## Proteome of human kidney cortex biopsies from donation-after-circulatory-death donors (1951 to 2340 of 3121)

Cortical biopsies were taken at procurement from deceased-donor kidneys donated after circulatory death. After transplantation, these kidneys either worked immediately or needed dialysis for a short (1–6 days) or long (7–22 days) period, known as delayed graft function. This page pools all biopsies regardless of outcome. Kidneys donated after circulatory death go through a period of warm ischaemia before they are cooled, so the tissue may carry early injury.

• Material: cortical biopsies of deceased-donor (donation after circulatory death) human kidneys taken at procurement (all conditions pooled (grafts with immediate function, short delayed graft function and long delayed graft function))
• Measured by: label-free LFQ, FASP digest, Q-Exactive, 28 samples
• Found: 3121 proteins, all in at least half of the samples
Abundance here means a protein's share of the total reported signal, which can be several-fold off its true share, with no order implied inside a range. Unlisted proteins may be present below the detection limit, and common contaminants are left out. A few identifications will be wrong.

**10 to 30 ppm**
• ABCB7 Iron-sulfur clusters transporter ABCB7, mitochondrial [O75027]
• ACOT11 Acyl-coenzyme A thioesterase 11 [Q8WXI4]
• ACOX3 Peroxisomal acyl-coenzyme A oxidase 3 [O15254]
• ACSS2 Acetyl-coenzyme A synthetase, cytoplasmic [Q9NR19]
• ADAR Double-stranded RNA-specific adenosine deaminase [P55265]
• ADSL Adenylosuccinate lyase [P30566]
• AEBP1 Adipocyte enhancer-binding protein 1 [Q8IUX7]
• AFMID Kynurenine formamidase [Q63HM1]
• AGPS Alkyldihydroxyacetonephosphate synthase, peroxisomal [O00116]
• AGXT Alanine--glyoxylate aminotransferase [P21549]
• AIG1 Androgen-induced gene 1 protein [Q9NVV5]
• AIP AH receptor-interacting protein [O00170]
• ALG5 Dolichyl-phosphate beta-glucosyltransferase [Q9Y673]
• ANG Angiogenin [P03950]
• ANO6 Anoctamin-6 [Q4KMQ2]
• ANP32E Acidic leucine-rich nuclear phosphoprotein 32 family member E [Q9BTT0]
• APIP Methylthioribulose-1-phosphate dehydratase [Q96GX9]
• APOC3 Apolipoprotein C-III [P02656]
• APP Amyloid-beta precursor protein [P05067]
• ARFGEF1 Brefeldin A-inhibited guanine nucleotide-exchange protein 1 [Q9Y6D6]
• ARMC1 Armadillo repeat-containing protein 1 [Q9NVT9]
• ARMC10 Armadillo repeat-containing protein 10 [Q8N2F6]
• ARSB Arylsulfatase B [P15848]
• ATXN10 Ataxin-10 [Q9UBB4]
• BAG1 BAG family molecular chaperone regulator 1 [Q99933]
• BCL2L2/PABPN1 Bcl-2-like protein 2 [Q92843]
• BTF3 Transcription factor BTF3 [P20290]
• BTF3L4 Transcription factor BTF3 homolog 4 [Q96K17]
• BUB3 Mitotic checkpoint protein BUB3 [O43684]
• BZW1 eIF5-mimic protein 2 [Q7L1Q6]
• C4BPA C4b-binding protein alpha chain [P04003]
• CAMK2D Calcium/calmodulin-dependent protein kinase type II subunit delta [Q13557]
• CAPS Calcyphosin [Q13938]
• CARS1 Cysteine--tRNA ligase, cytoplasmic [P49589]
• CAVIN3 Caveolae-associated protein 3 [Q969G5]
• CCDC93 Coiled-coil domain-containing protein 93 [Q567U6]
• CD47 Leukocyte surface antigen CD47 [Q08722]
• CD99 CD99 antigen [P14209]
• CDHR5 Cadherin-related family member 5 [Q9HBB8]
• CERS2 Ceramide synthase 2 [Q96G23]
• CES1 Liver carboxylesterase 1 [P23141]
• CFHR1 Complement factor H-related protein 1 [Q03591]
• CFHR5 Complement factor H-related protein 5 [Q9BXR6]
• CHCHD4 Mitochondrial intermembrane space import and assembly protein 40 [Q8N4Q1]
• CHMP6 Charged multivesicular body protein 6 [Q96FZ7]
• CHTOP Chromatin target of PRMT1 protein [Q9Y3Y2]
• CKMT2 Creatine kinase S-type, mitochondrial [P17540]
• CLDN2 Claudin-2 [P57739]
• CLDN7 Claudin-7 [O95471]
• CLRN3 Clarin-3 [Q8NCR9]
• CMAS N-acylneuraminate cytidylyltransferase [Q8NFW8]
• CMC2 COX assembly mitochondrial protein 2 homolog [Q9NRP2]
• CNPY2 Protein canopy homolog 2 [Q9Y2B0]
• COA5 Cytochrome c oxidase assembly factor 5 [Q86WW8]
• COL6A3 Collagen alpha-3(VI) chain [P12111]
• COMMD3 COMM domain-containing protein 3 [Q9UBI1]
• COMMD9 COMM domain-containing protein 9 [Q9P000]
• COPS5 COP9 signalosome complex subunit 5 [Q92905]
• COPS8 COP9 signalosome complex subunit 8 [Q99627]
• COPZ1 Coatomer subunit zeta-1 [P61923]
• COQ3 Ubiquinone biosynthesis O-methyltransferase, mitochondrial [Q9NZJ6]
• COQ8A Atypical kinase COQ8A, mitochondrial [Q8NI60]
• CPNE1 Copine-1 [Q99829]
• CRIP1 Cysteine-rich protein 1 [P50238]
• CSE1L Exportin-2 [P55060]
• CTBS Di-N-acetylchitobiase [Q01459]
• CUL3 Cullin-3 [Q13618]
• DHRS1 Dehydrogenase/reductase SDR family member 1 [Q96LJ7]
• DMAC2L ATP synthase subunit s, mitochondrial [Q99766]
• DNAJC13 DnaJ homolog subfamily C member 13 [O75165]
• DPM1 Dolichol-phosphate mannosyltransferase subunit 1 [O60762]
• DPP4 Dipeptidyl peptidase 4 [P27487]
• DPT Dermatopontin [Q07507]
• DRG1 Developmentally-regulated GTP-binding protein 1 [Q9Y295]
• DRG2 Developmentally-regulated GTP-binding protein 2 [P55039]
• DYNLT1 Dynein light chain Tctex-type 1 [P63172]
• DYNLT3 Dynein light chain Tctex-type 3 [P51808]
• DYSF Dysferlin [O75923]
• EBP 3-beta-hydroxysteroid-Delta(8),Delta(7)-isomerase [Q15125]
• EDF1 Endothelial differentiation-related factor 1 [O60869]
• EEF1E1 Eukaryotic translation elongation factor 1 epsilon-1 [O43324]
• EGFR Epidermal growth factor receptor [P00533]
• EIF1/EIF1B Eukaryotic translation initiation factor 1 [P41567]
• EIF2A Eukaryotic translation initiation factor 2A [Q9BY44]
• EMC1 ER membrane protein complex subunit 1 [Q8N766]
• ENG Endoglin [P17813]
• ENO2 Gamma-enolase [P09104]
• ENOPH1 Enolase-phosphatase E1 [Q9UHY7]
• ENPP1 Ectonucleotide pyrophosphatase/phosphodiesterase family member 1 [P22413]
• EPB41L1 Band 4.1-like protein 1 [Q9H4G0]
• EPB41L5 Band 4.1-like protein 5 [Q9HCM4]
• EPN1 Epsin-1 [Q9Y6I3]
• EPS8 Epidermal growth factor receptor kinase substrate 8 [Q12929]
• ERLIN1 Erlin-1 [O75477]
• ERO1A ERO1-like protein alpha [Q96HE7]
• FAAH Fatty-acid amide hydrolase 1 [O00519]
• FABP5 Fatty acid-binding protein 5 [Q01469]
• FAM114A2 Protein FAM114A2 [Q9NRY5]
• FAM136A Protein FAM136A [Q96C01]
• FARSA Phenylalanine--tRNA ligase alpha subunit [Q9Y285]
• FCSK L-fucose kinase [Q8N0W3]
• FGGY FGGY carbohydrate kinase domain-containing protein [Q96C11]
• FLNB Filamin-B [O75369]
• FMO4 Dimethylaniline monooxygenase [N-oxide-forming] 4 [P31512]
• FN3KRP Ketosamine-3-kinase [Q9HA64]
• FTL Ferritin light chain [P02792]
• FUBP3 Far upstream element-binding protein 3 [Q96I24]
• FUNDC2 FUN14 domain-containing protein 2 [Q9BWH2]
• GALT Galactose-1-phosphate uridylyltransferase [P07902]
• GCA Grancalcin [P28676]
• GCAT 2-amino-3-ketobutyrate coenzyme A ligase, mitochondrial [O75600]
• GDPD3 Lysophospholipase D GDPD3 [Q7L5L3]
• GFER FAD-linked sulfhydryl oxidase ALR [P55789]
• GLTP Glycolipid transfer protein [Q9NZD2]
• GLUD2 Glutamate dehydrogenase 2, mitochondrial [P49448]
• GLYR1 Cytokine-like nuclear factor N-PAC [Q49A26]
• GNAQ Guanine nucleotide-binding protein G(q) subunit alpha [P50148]
• GNG7 Guanine nucleotide-binding protein G(I)/G(S)/G(O) subunit gamma-7 [O60262]
• GOLPH3 Golgi phosphoprotein 3 [Q9H4A6]
• GPR89A/GPR89B Golgi pH regulator A [B7ZAQ6]
• GPT2 Alanine aminotransferase 2 [Q8TD30]
• GRB2 Growth factor receptor-bound protein 2 [P62993]
• GSTT2B/GSTT2 Glutathione S-transferase theta-2B [P0CG30]
• GSTZ1 Maleylacetoacetate isomerase [O43708]
• GTF2I General transcription factor II-I [P78347]
• HDHD5 Haloacid dehalogenase-like hydrolase domain-containing 5 [Q9BXW7]
• HMGN5 High mobility group nucleosome-binding domain-containing protein 5 [P82970]
• HNRNPU Heterogeneous nuclear ribonucleoprotein U [Q00839]
• HOOK1 Protein Hook homolog 1 [Q9UJC3]
• HPCAL1 Hippocalcin-like protein 1 [P37235]
• HTRA2 Serine protease HTRA2, mitochondrial [O43464]
• IAH1 Isoamyl acetate-hydrolyzing esterase 1 homolog [Q2TAA2]
• IGHA2 Immunoglobulin heavy constant alpha 2 [P01877]
• IGKV2-28/IGKV2-40/IGKV2D-28/… Immunoglobulin kappa variable 2-28 [A0A075B6P5]
• IGLL5/IGLC1 Immunoglobulin lambda-like polypeptide 5 [B9A064]
• IPO7 Importin-7 [O95373]
• ITGA2 Integrin alpha-2 [P17301]
• ITGA3 Integrin alpha-3 [P26006]
• ITIH1 Inter-alpha-trypsin inhibitor heavy chain H1 [P19827]
• ITIH5 Inter-alpha-trypsin inhibitor heavy chain H5 [Q86UX2]
• ITPA Inosine triphosphate pyrophosphatase [Q9BY32]
• IYD Iodotyrosine deiodinase 1 [Q6PHW0]
• KDSR 3-ketodihydrosphingosine reductase [Q06136]
• KLC4 Kinesin light chain 4 [Q9NSK0]
• KPNA4 Importin subunit alpha-3 [O00629]
• KYAT3 Kynurenine--oxoglutarate transaminase 3 [Q6YP21]
• L3HYPDH Trans-3-hydroxy-L-proline dehydratase [Q96EM0]
• LAMP2 Lysosome-associated membrane glycoprotein 2 [P13473]
• LANCL2 LanC-like protein 2 [Q9NS86]
• LARP1 La-related protein 1 [Q6PKG0]
• LCN2 Neutrophil gelatinase-associated lipocalin [P80188]
• LEMD2 LEM domain-containing protein 2 [Q8NC56]
• LPCAT3 Lysophospholipid acyltransferase 5 [Q6P1A2]
• LRATD2 Protein LRATD2 [Q96KN1]
• LRP1 Prolow-density lipoprotein receptor-related protein 1 [Q07954]
• LSM4 U6 snRNA-associated Sm-like protein LSm4 [Q9Y4Z0]
• MAVS Mitochondrial antiviral-signaling protein [Q7Z434]
• MCAT Malonyl-CoA-acyl carrier protein transacylase, mitochondrial [Q8IVS2]
• ME3 NADP-dependent malic enzyme, mitochondrial [Q16798]
• MECR Enoyl-[acyl-carrier-protein] reductase, mitochondrial [Q9BV79]
• METAP1 Methionine aminopeptidase 1 [P53582]
• METAP2 Methionine aminopeptidase 2 [P50579]
• MGMT Methylated-DNA--protein-cysteine methyltransferase [P16455]
• MMP24OS Protein MMP24OS [A0A0U1RRL7]
• MOV10 Helicase MOV-10 [Q9HCE1]
• MPRIP Myosin phosphatase Rho-interacting protein [Q6WCQ1]
• MRI1 Methylthioribose-1-phosphate isomerase [Q9BV20]
• MRPL15 Large ribosomal subunit protein uL15m [Q9P015]
• MRPL19 Large ribosomal subunit protein bL19m [P49406]
• MRPL24 Large ribosomal subunit protein uL24m [Q96A35]
• MRPL4 Large ribosomal subunit protein uL4m [Q9BYD3]
• MRPL41 Large ribosomal subunit protein mL41 [Q8IXM3]
• MRPL44 Large ribosomal subunit protein mL44 [Q9H9J2]
• MRPL45 Large ribosomal subunit protein mL45 [Q9BRJ2]
• MRPL46 Large ribosomal subunit protein mL46 [Q9H2W6]
• MRPL49 Large ribosomal subunit protein mL49 [Q13405]
• MRPL9 Large ribosomal subunit protein bL9m [Q9BYD2]
• MRPS16 Small ribosomal subunit protein bS16m [Q9Y3D3]
• MRPS2 Small ribosomal subunit protein uS2m [Q9Y399]
• MRPS22 Small ribosomal subunit protein mS22 [P82650]
• MRPS25 Small ribosomal subunit protein mS25 [P82663]
• MRPS27 Small ribosomal subunit protein mS27 [Q92552]
• MRPS28 Small ribosomal subunit protein bS1m [Q9Y2Q9]
• MRPS7 Small ribosomal subunit protein uS7m [Q9Y2R9]
• MRPS9 Small ribosomal subunit protein uS9m [P82933]
• MSI2 RNA-binding protein Musashi homolog 2 [Q96DH6]
• MT-CO1 Cytochrome c oxidase subunit 1 [P00395]
• MT-ND1 NADH-ubiquinone oxidoreductase chain 1 [P03886]
• MT1H/MT1HL1 Metallothionein-1H [P80294]
• MTX3 Metaxin-3 [Q5HYI7]
• MXRA7 Matrix-remodeling-associated protein 7 [P84157]
• MYADM Myeloid-associated differentiation marker [Q96S97]
• MYG1 MYG1 exonuclease [Q9HB07]
• MYO1D Unconventional myosin-Id [O94832]
• MYO1E/MYO1F Unconventional myosin-Ie [Q12965]
• MYO7B Unconventional myosin-VIIb [Q6PIF6]
• NAE1 NEDD8-activating enzyme E1 regulatory subunit [Q13564]
• NCLN BOS complex subunit NCLN [Q969V3]
• NDUFAF4 NADH dehydrogenase [ubiquinone] 1 alpha subcomplex assembly factor 4 [Q9P032]
• NDUFV3 NADH dehydrogenase [ubiquinone] flavoprotein 3, mitochondrial [P56181]
• NEDD8 Ubiquitin-like protein NEDD8 [Q15843]
• NHLRC2 NHL repeat-containing protein 2 [Q8NBF2]
• NIPSNAP3A Protein NipSnap homolog 3A [Q9UFN0]
• NPL N-acetylneuraminate lyase [Q9BXD5]
• NPTN Neuroplastin [Q9Y639]
• NRP1 Neuropilin-1 [O14786]
• NTPCR Cancer-related nucleoside-triphosphatase [Q9BSD7]
• NUDT21 Cleavage and polyadenylation specificity factor subunit 5 [O43809]
• NUDT4 Diphosphoinositol polyphosphate phosphohydrolase 2 [Q9NZJ9]
• OLFML3 Olfactomedin-like protein 3 [Q9NRN5]
• OPA3 Optic atrophy 3 protein [Q9H6K4]
• OSTF1 Osteoclast-stimulating factor 1 [Q92882]
• PAFAH1B3 Platelet-activating factor acetylhydrolase IB subunit alpha1 [Q15102]
• PAIP1 Polyadenylate-binding protein-interacting protein 1 [Q9H074]
• PAPLN Papilin [O95428]
• PAXX Protein PAXX [Q9BUH6]
• PCNP PEST proteolytic signal-containing nuclear protein [Q8WW12]
• PDK3 [Pyruvate dehydrogenase (acetyl-transferring)] kinase isozyme 3, mitochondrial [Q15120]
• PDP1 [Pyruvate dehydrogenase [acetyl-transferring]]-phosphatase 1, mitochondrial [Q9P0J1]
• PDZD11 PDZ domain-containing protein 11 [Q5EBL8]
• PEA15 Astrocytic phosphoprotein PEA-15 [Q15121]
• PEX19 Peroxisomal biogenesis factor 19 [P40855]
• PFDN2 Prefoldin subunit 2 [Q9UHV9]
• PFDN5 Prefoldin subunit 5 [Q99471]
• PHF5A PHD finger-like domain-containing protein 5A [Q7RTV0]
• PHPT1 14 kDa phosphohistidine phosphatase [Q9NRX4]
• PHYHD1 Phytanoyl-CoA dioxygenase domain-containing protein 1 [Q5SRE7]
• PIP4K2C Phosphatidylinositol 5-phosphate 4-kinase type-2 gamma [Q8TBX8]
• PITPNB Phosphatidylinositol transfer protein beta isoform [P48739]
• PKP4 Plakophilin-4 [Q99569]
• PLAA Phospholipase A-2-activating protein [Q9Y263]
• PLCL1 Inactive phospholipase C-like protein 1 [Q15111]
• PLEKHA6 Pleckstrin homology domain-containing family A member 6 [Q9Y2H5]
• PLLP Plasmolipin [Q9Y342]
• PMVK Phosphomevalonate kinase [Q15126]
• PNKD Probable thioesterase PNKD [Q8N490]
• PNPLA6 Patatin-like phospholipase domain-containing protein 6 [Q8IY17]
• POFUT1 GDP-fucose protein O-fucosyltransferase 1 [Q9H488]
• PPCS Phosphopantothenate--cysteine ligase [Q9HAB8]
• PPFIBP1 Liprin-beta-1 [Q86W92]
• PPIL1 Peptidyl-prolyl cis-trans isomerase-like 1 [Q9Y3C6]
• PPL Periplakin [O60437]
• PPM1G Protein phosphatase 1G [O15355]
• PPOX Protoporphyrinogen oxidase [P50336]
• PPP1CA Serine/threonine-protein phosphatase PP1-alpha catalytic subunit [P62136]
• PPP1R12A Protein phosphatase 1 regulatory subunit 12A [O14974]
• PPP1R21 Protein phosphatase 1 regulatory subunit 21 [Q6ZMI0]
• PPP2CB Serine/threonine-protein phosphatase 2A catalytic subunit beta isoform [P62714]
• PREB Guanine nucleotide-exchange factor SEC12 [Q9HCU5]
• PRKAA1 5'-AMP-activated protein kinase catalytic subunit alpha-1 [Q13131]
• PRKACA cAMP-dependent protein kinase catalytic subunit alpha [P17612]
• PRKAG1 5'-AMP-activated protein kinase subunit gamma-1 [P54619]
• PRKAR2B cAMP-dependent protein kinase type II-beta regulatory subunit [P31323]
• PRPS1 Ribose-phosphate pyrophosphokinase 1 [P60891]
• PRPSAP2 Phosphoribosyl pyrophosphate synthase-associated protein 2 [O60256]
• PRRC1 Protein PRRC1 [Q96M27]
• PSMD10 26S proteasome non-ATPase regulatory subunit 10 [O75832]
• PSME3 Proteasome activator complex subunit 3 [P61289]
• PSPC1 Paraspeckle component 1 [Q8WXF1]
• PSPH Phosphoserine phosphatase [P78330]
• PTGR3 Prostaglandin reductase 3 [Q8N4Q0]
• PTPN11 Tyrosine-protein phosphatase non-receptor type 11 [Q06124]
• PTPN23 Tyrosine-protein phosphatase non-receptor type 23 [Q9H3S7]
• PTRHD1 Putative peptidyl-tRNA hydrolase PTRHD1 [Q6GMV3]
• PTTG1IP Pituitary tumor-transforming gene 1 protein-interacting protein [P53801]
• PURB Transcriptional regulator protein Pur-beta [Q96QR8]
• PXN Paxillin [P49023]
• RAB13 Ras-related protein Rab-13 [P51153]
• RAD50 DNA repair protein RAD50 [Q92878]
• RAE1 mRNA export factor RAE1 [P78406]
• RAP1GAP Rap1 GTPase-activating protein 1 [P47736]
• RBKS Ribokinase [Q9H477]
• RBM8A RNA-binding protein 8A [Q9Y5S9]
• RDH10 Retinol dehydrogenase 10 [Q8IZV5]
• RDH14 Retinol dehydrogenase 14 [Q9HBH5]
• RECQL ATP-dependent DNA helicase Q1 [P46063]
• RELA Transcription factor p65 [Q04206]
• RHCG Ammonium transporter Rh type C [Q9UBD6]
• RHOT1 Mitochondrial Rho GTPase 1 [Q8IXI2]
• RHOT2 Mitochondrial Rho GTPase 2 [Q8IXI1]
• RMND1 Required for meiotic nuclear division protein 1 homolog [Q9NWS8]
• RNASE2 Non-secretory ribonuclease [P10153]
• RPA1 Replication protein A 70 kDa DNA-binding subunit [P27694]
• RPL36AL Ribosomal protein eL42-like [Q969Q0]
• RPRD1B Regulation of nuclear pre-mRNA domain-containing protein 1B [Q9NQG5]
• RPS10 Small ribosomal subunit protein eS10 [P46783]
• RPS27 Small ribosomal subunit protein eS27 [P42677]
• RRAGA/RRAGB Ras-related GTP-binding protein A [Q7L523]
• RTKN Rhotekin [Q9BST9]
• S100A1 Protein S100-A1 [P23297]
• S100A16 Protein S100-A16 [Q96FQ6]
• S100A2 Protein S100-A2 [P29034]
• SAE1 SUMO-activating enzyme subunit 1 [Q9UBE0]
• SAMHD1 Deoxynucleoside triphosphate triphosphohydrolase SAMHD1 [Q9Y3Z3]
• SCO2 Protein SCO2 homolog, mitochondrial [O43819]
• SCRN1 Secernin-1 [Q12765]
• SEC11A Signal peptidase complex catalytic subunit SEC11A [P67812]
• SEC23B Protein transport protein Sec23B [Q15437]
• SELENOF Selenoprotein F [O60613]
• SELENOO Protein adenylyltransferase SelO, mitochondrial [Q9BVL4]
• SEPHS1 Selenide, water dikinase 1 [P49903]
• SEPTIN6 Septin-6 [Q14141]
• SEPTIN8 Septin-8 [Q92599]
• SETD3 Actin-histidine N-methyltransferase [Q86TU7]
• SF3A3 Splicing factor 3A subunit 3 [Q12874]
• SFRP1 Secreted frizzled-related protein 1 [Q8N474]
• SFXN5 Sideroflexin-5 [Q8TD22]
• SHTN1 Shootin-1 [A0MZ66]
• SIRT5 NAD-dependent protein deacylase sirtuin-5, mitochondrial [Q9NXA8]
• SLC16A1 Monocarboxylate transporter 1 [P53985]
• SLC16A7 Monocarboxylate transporter 2 [O60669]
• SLC22A13 Solute carrier family 22 member 13 [Q9Y226]
• SLC22A5 Organic cation/carnitine transporter 2 [O76082]
• SLC2A2 Solute carrier family 2, facilitated glucose transporter member 2 [P11168]
• SLC67A1 Solute carrier family 67 member A1 [Q96BI1]
• SLCO4C1 Solute carrier organic anion transporter family member 4C1 [Q6ZQN7]
• SLK STE20-like serine/threonine-protein kinase [Q9H2G2]
• SMC1A Structural maintenance of chromosomes protein 1A [Q14683]
• SMC3 Structural maintenance of chromosomes protein 3 [Q9UQE7]
• SNF8 Vacuolar-sorting protein SNF8 [Q96H20]
• SNRPA U1 small nuclear ribonucleoprotein A [P09012]
• SNRPA1 U2 small nuclear ribonucleoprotein A' [P09661]
• SNRPE Small nuclear ribonucleoprotein E [P62304]
• SNRPG/SNRPGP15 Small nuclear ribonucleoprotein G [P62308]
• SNX30 Sorting nexin-30 [Q5VWJ9]
• SORT1 Sortilin [Q99523]
• SRP54 Signal recognition particle subunit SRP54 [P61011]
• SRP72 Signal recognition particle subunit SRP72 [O76094]
• SRRT Serrate RNA effector molecule homolog [Q9BXP5]
• STAT2 Signal transducer and activator of transcription 2 [P52630]
• STEAP4 Metalloreductase STEAP4 [Q687X5]
• STUB1 E3 ubiquitin-protein ligase CHIP [Q9UNE7]
• STX4 Syntaxin-4 [Q12846]
• SUB1 Activated RNA polymerase II transcriptional coactivator p15 [P53999]
• SURF1 Surfeit locus protein 1 [Q15526]
• SYNJ2BP Synaptojanin-2-binding protein [P57105]
• TAF15 TATA-binding protein-associated factor 2N [Q92804]
• TASOR Protein TASOR [Q9UK61]
• TBC1D24 TBC1 domain family member 24 [Q9ULP9]
• TBRG4 FAST kinase domain-containing protein 4 [Q969Z0]
• TCEA1 Transcription elongation factor A protein 1 [P23193]
• TFRC Transferrin receptor protein 1 [P02786]
• TGOLN2 Trans-Golgi network integral membrane protein 2 [O43493]
• THYN1 Thymocyte nuclear protein 1 [Q9P016]
• TIMM23/TIMM23B Mitochondrial import inner membrane translocase subunit Tim23 [O14925]
• TIMMDC1 Complex I assembly factor TIMMDC1, mitochondrial [Q9NPL8]
• TJP2 Tight junction protein 2 [Q9UDY2]
• TMEM126A Transmembrane protein 126A [Q9H061]
• TMOD1 Tropomodulin-1 [P28289]
• TNS2 Tensin-2 [Q63HR2]
• TOP1 DNA topoisomerase 1 [P11387]
• TPPP3 Tubulin polymerization-promoting protein family member 3 [Q9BW30]
• TRAPPC3 Trafficking protein particle complex subunit 3 [O43617]
• TRIM25 E3 ubiquitin/ISG15 ligase TRIM25 [Q14258]
• TTLL12 Tubulin--tyrosine ligase-like protein 12 [Q14166]
• TTR Transthyretin [P02766]
• TUBB2B Tubulin beta-2B chain [Q9BVA1]
• TUBB6 Tubulin beta-6 chain [Q9BUF5]
• TWF2 Twinfilin-2 [Q6IBS0]
• U2AF2 Splicing factor U2AF 65 kDa subunit [P26368]
• UBA3 NEDD8-activating enzyme E1 catalytic subunit [Q8TBC4]
• UBXN1 UBX domain-containing protein 1 [Q04323]
• UBXN4 UBX domain-containing protein 4 [Q92575]
• UBXN6 UBX domain-containing protein 6 [Q9BZV1]
• UCHL5 Ubiquitin carboxyl-terminal hydrolase isozyme L5 [Q9Y5K5]
• UFC1 Ubiquitin-fold modifier-conjugating enzyme 1 [Q9Y3C8]
• UFD1 Ubiquitin recognition factor in ER-associated degradation protein 1 [Q92890]
• UFM1 Ubiquitin-fold modifier 1 [P61960]
• UMPS Uridine 5'-monophosphate synthase [P11172]
• UNC45A Protein unc-45 homolog A [Q9H3U1]
• UQCC2 Ubiquinol-cytochrome c reductase complex assembly factor 2 [Q9BRT2]
• UROD Uroporphyrinogen decarboxylase [P06132]
• USH1C Harmonin [Q9Y6N9]
• USP10 Ubiquitin carboxyl-terminal hydrolase 10 [Q14694]
• USP9X Ubiquitin carboxyl-terminal hydrolase 9X [Q93008]
• VAC14 Protein VAC14 homolog [Q08AM6]
• VBP1 Prefoldin subunit 3 [P61758]
• VCAN Versican core protein [P13611]
• VPS25 Vacuolar protein-sorting-associated protein 25 [Q9BRG1]
• VPS26C Vacuolar protein sorting-associated protein 26C [O14972]
• VPS28 Vacuolar protein sorting-associated protein 28 homolog [Q9UK41]
• VPS36 Vacuolar protein-sorting-associated protein 36 [Q86VN1]
• VPS51 Vacuolar protein sorting-associated protein 51 homolog [Q9UID3]
• VWA1 von Willebrand factor A domain-containing protein 1 [Q6PCB0]
• WASHC2A/WASHC2C WASH complex subunit 2A [Q641Q2]
• WASHC4 WASH complex subunit 4 [Q2M389]
• WASHC5 WASH complex subunit 5 [Q12768]
• WASL Actin nucleation-promoting factor WASL [O00401]
• YARS2 Tyrosine--tRNA ligase, mitochondrial [Q9Y2Z4]
• YBX3 Y-box-binding protein 3 [P16989]